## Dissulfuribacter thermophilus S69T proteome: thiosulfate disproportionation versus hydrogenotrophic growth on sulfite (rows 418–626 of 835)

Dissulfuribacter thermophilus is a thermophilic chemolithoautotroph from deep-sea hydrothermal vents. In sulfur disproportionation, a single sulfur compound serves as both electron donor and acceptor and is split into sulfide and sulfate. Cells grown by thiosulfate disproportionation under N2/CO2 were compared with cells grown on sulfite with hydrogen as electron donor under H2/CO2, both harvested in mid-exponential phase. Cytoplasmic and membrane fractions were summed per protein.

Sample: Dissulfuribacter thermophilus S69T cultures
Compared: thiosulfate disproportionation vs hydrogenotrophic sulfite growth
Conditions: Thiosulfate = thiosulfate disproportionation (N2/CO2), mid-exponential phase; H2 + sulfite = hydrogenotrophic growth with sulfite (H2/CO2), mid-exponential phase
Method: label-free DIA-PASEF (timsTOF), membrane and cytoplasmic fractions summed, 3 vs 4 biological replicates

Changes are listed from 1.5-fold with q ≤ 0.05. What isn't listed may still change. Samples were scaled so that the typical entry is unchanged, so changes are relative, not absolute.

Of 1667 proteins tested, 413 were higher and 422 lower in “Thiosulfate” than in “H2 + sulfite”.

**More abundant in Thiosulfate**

| Gene | Protein | Factor | Replicates agreeing |
| --- | --- | --- | --- |
| glk | Glucokinase | 2.4x | 3/3 |
| DBT_0846 | Phosphoribosylformylglycinamidine synthase, glutamine amidotransferase subunit | 2.4x | 3/3 |
| DBT_1692 | Type I restriction enzyme R protein N-terminal domain-containing protein | 2.4x | 3/3 |
| DBT_0045 | 2-amino-4-hydroxy-6-hydroxymethyldihydropteridine diphosphokinase | 2.4x | 2/2 |
| DBT_1291 | CBS domain-containing protein | 2.4x | 3/3 |
| hemE | Uroporphyrinogen decarboxylase | 2.4x | 3/3 |
| DBT_0701 | Metallo-beta-lactamase family protein, RNA-specific | 2.3x | 3/3 |
| DBT_1945 | Ferritin | 2.3x | 3/3 |
| selD | Selenide, water dikinase | 2.3x | 3/3 |
| DBT_0112 | Beta sliding clamp | 2.3x | 3/3 |
| DBT_1697 | endopeptidase La | 2.3x | 3/3 |
| glmS | Glutamine--fructose-6-phosphate aminotransferase [isomerizing] | 2.3x | 3/3 |
| DBT_2257 | Cytochrome b6-f complex, iron-sulfur subunit, Rieske [2Fe-2S] domain | 2.3x | 2/2 |
| DBT_1691 | Iron-sulfur flavoprotein | 2.3x | 3/3 |
| DBT_0425 | PglZ domain-containing protein | 2.3x | 3/3 |
| DBT_0881 | CoB--CoM heterodisulfide reductase, iron-sulfur subunit C | 2.3x | 3/3 |
| DBT_0559 | Flagellar motor switch protein FliN | 2.3x | 3/3 |
| adk | Adenylate kinase | 2.3x | 3/3 |
| DBT_1000 | ATP-dependent DNA helicase | 2.3x | 3/3 |
| DBT_0600 | tRNA-t(6)A37 methylthiotransferase | 2.3x | 3/3 |
| DBT_1650 | Anthranilate synthase, amidotransferase component | 2.3x | 3/3 |
| DBT_1475 | Dipeptide transport ATP-binding protein DppF | 2.3x | 3/3 |
| DBT_1282 | Type II secretory pathway, ATPase PulE/Tfp pilus assembly pathway, ATPase PilB | 2.3x | 3/3 |
| DBT_0305 | Chemotaxis two-component response regulator | 2.2x | 2/2 |
| DBT_2284 | Response regulator of zinc sigma-54-dependent two-component system | 2.2x | 3/3 |
| DBT_0766 | Heavy metal RND efflux outer membrane protein, CzcC family | 2.2x | 3/3 |
| purE | Multifunctional fusion protein | 2.2x | 3/3 |
| DBT_1455 | Vitamin B12 ABC transporter, permease component BtuC | 2.2x | 3/3 |
| hisH | Imidazole glycerol phosphate synthase subunit HisH | 2.2x | 3/3 |
| DBT_1762 | Cytokinin riboside 5'-monophosphate phosphoribohydrolase | 2.2x | 3/3 |
| DBT_0638 | Uncharacterized protein | 2.2x | 3/3 |
| DBT_1760 | Two component, sigma54 specific, transcriptional regulator, Fis family | 2.2x | 3/3 |
| DBT_1644 | Uncharacterized protein | 2.2x | 3/3 |
| DBT_2023 | CRISPR-associated protein Cas7/Cst2/DevR | 2.2x | 3/3 |
| DBT_2024 | Uncharacterized protein | 2.2x | 3/3 |
| DBT_1011 | Fumarate hydratase class I, aerobic | 2.2x | 3/3 |
| argC | N-acetyl-gamma-glutamyl-phosphate reductase | 2.2x | 3/3 |
| trmH | tRNA (guanosine(18)-2'-O)-methyltransferase | 2.2x | 3/3 |
| kdsA | 2-dehydro-3-deoxyphosphooctonate aldolase | 2.2x | 3/3 |
| DBT_0047 | Fumarylacetoacetate hydrolase family protein | 2.2x | 3/3 |
| carB | Carbamoyl phosphate synthase large chain | 2.2x | 3/3 |
| DBT_2361 | Oligoendopeptidase F | 2.2x | 3/3 |
| DBT_2365 | Probable membrane transporter protein | 2.2x | 3/3 |
| DBT_1643 | Para-aminobenzoate synthase, aminase component | 2.2x | 3/3 |
| pfkA | ATP-dependent 6-phosphofructokinase | 2.1x | 3/3 |
| DBT_0484 | NADH dehydrogenase | 2.1x | 3/3 |
| DBT_2118 | CBS domain protein | 2.1x | 3/3 |
| DBT_1046 | Ysc84 actin-binding domain-containing protein | 2.1x | 3/3 |
| DBT_2020 | CRISPR-associated protein, Cas6-related | 2.1x | 3/3 |
| DBT_1171 | Chemotaxis protein CheD | 2.1x | 3/3 |
| DBT_0899 | Transketolase | 2.1x | 3/3 |
| DBT_0763 | 5-proFAR isomerase | 2.1x | 3/3 |
| DBT_1444 | Dinucleotide-utilizing enzymes involved in molybdopterin and thiamine biosynthesis family 2 | 2.1x | 3/3 |
| DBT_0086 | Diguanylate cyclase/phosphodiesterase (GGDEF & EAL domains) with PAS/PAC sensor(S) | 2.1x | 3/3 |
| DBT_1955 | histidine kinase | 2.1x | 3/3 |
| gpsA | Glycerol-3-phosphate dehydrogenase | 2.1x | 3/3 |
| DBT_0426 | DUF1156 domain-containing protein | 2.1x | 3/3 |
| DBT_1018 | Cytochrome c family protein | 2.1x | 3/3 |
| queF | NADPH-dependent 7-cyano-7-deazaguanine reductase | 2.1x | 3/3 |
| DBT_1286 | Adenylate cyclase | 2.1x | 3/3 |
| DBT_0737 | Replicative DNA helicase | 2.1x | 3/3 |
| DBT_1001 | site-specific DNA-methyltransferase (adenine-specific) | 2.1x | 3/3 |
| fliW | Flagellar assembly factor FliW | 2.1x | 3/3 |
| DBT_0718 | dTTP/UTP pyrophosphatase | 2.1x | 3/3 |
| DBT_1869 | Glycine cleavage system transcriptional antiactivator GcvR | 2.1x | 3/3 |
| DBT_1233 | histidine kinase | 2.1x | 2/2 |
| DBT_1689 | Uncharacterized protein | 2.1x | 3/3 |
| panD | Aspartate 1-decarboxylase | 2.1x | 3/3 |
| DBT_1053 | Cell division initiation protein DivIVA | 2.1x | 3/3 |
| hisI | Phosphoribosyl-AMP cyclohydrolase | 2.1x | 3/3 |
| DBT_2422 | Nitrite and sulphite reductase 4Fe-4S domain | 2.1x | 3/3 |
| purL | Phosphoribosylformylglycinamidine synthase subunit PurL | 2.1x | 3/3 |
| DBT_1941 | Alkyl hydroperoxide reductase subunit C-like protein | 2x | 3/3 |
| DBT_1019 | HTH cro/C1-type domain-containing protein | 2x | 3/3 |
| DBT_1966 | UDP-N-acetylglucosamine 4,6-dehydratase | 2x | 3/3 |
| DBT_0329 | Response regulator | 2x | 3/3 |
| DBT_1984 | SAM-dependent methyltransferase | 2x | 3/3 |
| thiG | Thiazole synthase | 2x | 3/3 |
| DBT_0919 | Aminotransferase | 2x | 3/3 |
| fmt | Methionyl-tRNA formyltransferase | 2x | 3/3 |
| nusG | Transcription termination/antitermination protein NusG | 2x | 3/3 |
| glyA | Serine hydroxymethyltransferase | 2x | 3/3 |
| DBT_1383 | CBS domain protein | 2x | 3/3 |
| DBT_1267 | ABC-type multidrug transport system, ATPase component | 2x | 3/3 |
| DBT_1893 | ADP-ribose pyrophosphatase | 2x | 3/3 |
| DBT_1288 | Cell surface protein | 2x | 3/3 |
| DBT_0683 | sulfate adenylyltransferase | 2x | 3/3 |
| gpmI | 2,3-bisphosphoglycerate-independent phosphoglycerate mutase | 2x | 3/3 |
| DBT_1232 | Phosphatidylethanolamine-binding protein | 2x | 3/3 |
| queC | 7-cyano-7-deazaguanine synthase | 2x | 3/3 |
| carA | Carbamoyl phosphate synthase small chain | 2x | 3/3 |
| DBT_0227 | UDP-N-acetylmuramate:L-alanyl-gamma-D-glutamyl-meso-diaminopimelate ligase | 2x | 3/3 |
| DBT_1896 | Type II secretion system protein GspC N-terminal domain-containing protein | 2x | 3/3 |
| DBT_0880 | Methyl-viologen-reducing hydrogenase, delta subunit | 2x | 3/3 |
| DBT_0858 | UDP-glucose 6-dehydrogenase | 2x | 3/3 |
| DBT_2067 | Methionine synthase II (Cobalamin-independent) | 2x | 3/3 |
| DBT_2360 | Oligoendopeptidase F | 1.9x | 3/3 |
| DBT_0732 | tryptophan--tRNA ligase | 1.9x | 3/3 |
| DBT_0656 | Uncharacterized protein | 1.9x | 3/3 |
| DBT_0292 | Putative metal-dependent phosphoesterases (PHP family) | 1.9x | 3/3 |
| DBT_1199 | Phosphoesterase | 1.9x | 3/3 |
| aroB | 3-dehydroquinate synthase | 1.9x | 3/3 |
| DBT_2014 | Response regulator | 1.9x | 3/3 |
| DBT_0636 | Translation elongation factor G-related protein | 1.9x | 3/3 |
| DBT_2233 | RNA-binding protein | 1.9x | 3/3 |

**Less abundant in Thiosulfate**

| Symbol | Description | Factor | Replicates agreeing |
| --- | --- | --- | --- |
| DBT_0007 | Uncharacterized protein | 2.3x | 3/3 |
| DBT_0161 | PKD domain-containing protein | 2.3x | 3/3 |
| DBT_0813 | Glycosyl transferase, group 1 family protein | 2.3x | 3/3 |
| DBT_1707 | Molybdopterin oxydoreductase (Polysulfide/thiosulfate), catalytic subunit A | 2.3x | 3/3 |
| DBT_1733 | Branched-chain amino acid ABC transporter, amino acid-binding protein | 2.3x | 3/3 |
| DBT_2004 | TolB protein | 2.3x | 3/3 |
| rplB | Large ribosomal subunit protein uL2 | 2.3x | 3/3 |
| DBT_1710 | MOSC domain protein | 2.3x | 3/3 |
| rpmH | Large ribosomal subunit protein bL34 | 2.3x | 3/3 |
| DBT_1428 | Putative permease | 2.3x | 3/3 |
| rplS | Large ribosomal subunit protein bL19 | 2.3x | 3/3 |
| DBT_2242 | RecD-like DNA helicase YrrC | 2.3x | 3/3 |
| rplO | Large ribosomal subunit protein uL15 | 2.2x | 3/3 |
| DBT_0229 | Preprotein translocase subunit YajC | 2.2x | 3/3 |
| DBT_0193 | Periplasmic chaperone PpiD | 2.2x | 3/3 |
| DBT_0631 | dITP/XTP pyrophosphatase | 2.2x | 3/3 |
| infB | Translation initiation factor IF-2 | 2.2x | 3/3 |
| DBT_0294 | Oligopeptide transport system permease protein OppB | 2.2x | 3/3 |
| DBT_0483 | Rhomboid family serine protease | 2.2x | 3/3 |
| DBT_2244 | Thioredoxin reductase | 2.2x | 3/3 |
| DBT_1973 | Putative glycosyl transferase | 2.2x | 2/2 |
| nuoI | NADH-quinone oxidoreductase subunit I | 2.2x | 3/3 |
| cobD | Cobalamin biosynthesis protein CobD | 2.2x | 2/2 |
| DBT_1049 | Zinc ABC transporter, ATP-binding protein ZnuC | 2.2x | 3/3 |
| lpxK | Tetraacyldisaccharide 4'-kinase | 2.2x | 3/3 |
| DBT_1028 | TonB-dependent receptor | 2.2x | 3/3 |
| murC | UDP-N-acetylmuramate--L-alanine ligase | 2.2x | 3/3 |
| DBT_1217 | ATP-dependent helicase hrpA | 2.2x | 3/3 |
| rplP | Large ribosomal subunit protein uL16 | 2.2x | 3/3 |
| rpsC | Small ribosomal subunit protein uS3 | 2.2x | 3/3 |
| atpB | ATP synthase subunit a | 2.2x | 3/3 |
| DBT_1113 | DUF4398 domain-containing protein | 2.2x | 3/3 |
| DBT_0516 | Transporter | 2.2x | 3/3 |
| rlmE | Ribosomal RNA large subunit methyltransferase E | 2.2x | 3/3 |
| rplU | Large ribosomal subunit protein bL21 | 2.1x | 3/3 |
| DBT_0438 | Phosphate-selective porin O and P | 2.1x | 3/3 |
| rpsT | Small ribosomal subunit protein bS20 | 2.1x | 3/3 |
| DBT_1192 | Twin-arginine translocation protein TatB | 2.1x | 3/3 |
| DBT_0023 | UPF0235 protein DBT_0023 | 2.1x | 3/3 |
| DBT_1399 | ABC transporter substrate-binding protein | 2.1x | 3/3 |
| rplC | Large ribosomal subunit protein uL3 | 2.1x | 3/3 |
| DBT_1297 | Methyltransferase TM1293 | 2.1x | 3/3 |
| DBT_1453 | Uncharacterized protein | 2.1x | 3/3 |
| DBT_0485 | Ferrous iron transport protein B | 2.1x | 3/3 |
| DBT_2089 | LPS export ABC transporter periplasmic protein LptC | 2.1x | 2/2 |
| DBT_0896 | General secretion pathway protein K | 2.1x | 3/3 |
| DBT_1759 | Acetoacetate metabolism regulatory protein AtoC | 2.1x | 3/3 |
| DBT_2438 | 6-hydroxymethylpterin diphosphokinase MptE-like domain-containing protein | 2.1x | 3/3 |
| rpsB | Small ribosomal subunit protein uS2 | 2.1x | 3/3 |
| rimM | Ribosome maturation factor RimM | 2.1x | 3/3 |
| DBT_1326 | Methyl-viologen-reducing hydrogenase subunit gamma | 2.1x | 3/3 |
| DBT_2275 | DUF1318 domain-containing protein | 2.1x | 3/3 |
| DBT_0828 | Molybdopterin oxidoreductase, 4Fe-4S iron-sulfur ubunit B | 2.1x | 3/3 |
| DBT_1515 | Putative glycosyltransferase | 2.1x | 3/3 |
| DBT_2239 | Indolepyruvate oxidoreductase subunit IorB | 2.1x | 3/3 |
| DBT_1629 | 3-deoxy-D-manno-octulosonic acid transferase | 2x | 3/3 |
| rplD | Large ribosomal subunit protein uL4 | 2x | 3/3 |
| DBT_1473 | Pyrimidine ABC transporter, substrate-binding component | 2x | 3/3 |
| rpsG | Small ribosomal subunit protein uS7 | 2x | 3/3 |
| DBT_0609 | Universal stress protein | 2x | 3/3 |
| DBT_1720 | Phosphate transport system permease protein PstA | 2x | 3/3 |
| DBT_2121 | Nuclease (SNase domain-containing protein) | 2x | 3/3 |
| DBT_1125 | DUF2760 domain-containing protein | 2x | 3/3 |
| DBT_0816 | HtrA protease/chaperone protein | 2x | 3/3 |
| dnaJ | Chaperone protein DnaJ | 2x | 3/3 |
| DBT_0576 | HAD-superfamily hydrolase-like protein | 2x | 3/3 |
| DBT_0489 | DUF374 domain-containing protein | 2x | 3/3 |
| DBT_2155 | Multidrug resistance protein | 2x | 3/3 |
| DBT_2231 | DnaJ-class molecular chaperone CbpA | 2x | 3/3 |
| DBT_1699 | Oxidoreductase, Gfo/Idh/MocA family | 2x | 3/3 |
| DBT_0317 | Methylated DNA-protein cysteine methyltransferase | 2x | 3/3 |
| DBT_1041 | Cell shape-determining protein MreC | 2x | 3/3 |
| clpP | ATP-dependent Clp protease proteolytic subunit | 2x | 3/3 |
| DBT_2134 | Lipoprotein SmpA/OmlA domain-containing protein | 2x | 3/3 |
| DBT_1888 | Fe-S cluster-containing protein, radical SAM superfamily | 2x | 3/3 |
| DBT_1737 | Uncharacterized protein | 2x | 3/3 |
| tsf | Elongation factor Ts | 2x | 3/3 |
| DBT_0944 | histidine kinase | 2x | 2/2 |
| nusA | Transcription termination/antitermination protein NusA | 2x | 3/3 |
| rplT | Large ribosomal subunit protein bL20 | 2x | 3/3 |
| DBT_1561 | Chloride channel protein | 2x | 3/3 |
| DBT_0745 | peptidoglycan lytic exotransglycosylase | 2x | 2/2 |
| DBT_2139 | Ferric siderophore transport system, periplasmic binding protein TonB | 2x | 2/2 |
| DBT_0476 | Outer membrane protein | 2x | 3/3 |
| smc | Chromosome partition protein Smc | 2x | 2/2 |
| DBT_1587 | 16S rRNA (Guanine(966)-N(2))-methyltransferase | 1.9x | 2/2 |
| DBT_1313 | Phosphate-selective porin O and P | 1.9x | 3/3 |
| DBT_0164 | NifU-like domain protein | 1.9x | 3/3 |
| DBT_0565 | DNA double-strand break repair Rad50 ATPase | 1.9x | 3/3 |
| DBT_1218 | Flagellar motor rotation protein MotA | 1.9x | 3/3 |
| DBT_0518 | histidine kinase | 1.9x | 3/3 |
| DBT_1323 | CoB--CoM heterodisulfide reductase, subunit A | 1.9x | 3/3 |
| lpxB | Lipid-A-disaccharide synthase | 1.9x | 3/3 |
| DBT_1223 | Re face-specific citrate synthase | 1.9x | 3/3 |
| DBT_1594 | ABC transporter permease | 1.9x | 3/3 |
| lgt | Phosphatidylglycerol--prolipoprotein diacylglyceryl transferase | 1.9x | 3/3 |
| DBT_2311 | DNA polymerase III subunit alpha | 1.9x | 3/3 |
| rpoA | DNA-directed RNA polymerase subunit alpha | 1.9x | 3/3 |
| murF | UDP-N-acetylmuramoyl-tripeptide--D-alanyl-D-alanine ligase | 1.9x | 3/3 |
| DBT_2050 | Bifunctional chorismate mutase/prephenate dehydratase | 1.9x | 3/3 |
| plsX | Phosphate acyltransferase | 1.9x | 3/3 |
| DBT_1095 | 5'-nucleotidase | 1.9x | 3/3 |
| DBT_1318 | Hydrogenase maturation protease | 1.9x | 3/3 |
| DBT_2105 | Pseudouridine synthase | 1.9x | 3/3 |